Slc16a1 (Monocarboxylate transporter 1) in Mesocricetus auratus

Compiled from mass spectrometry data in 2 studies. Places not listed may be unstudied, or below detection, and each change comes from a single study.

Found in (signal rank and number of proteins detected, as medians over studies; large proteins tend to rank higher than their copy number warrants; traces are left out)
BHK-21 cells | #490 of 7000 (1 study)
inferior colliculus | #2000 of 5000 (1 study)

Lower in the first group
4 °C cold exposure vs 37 °C [hamster BHK-21 fibroblast cells]: 1.3× (n=4)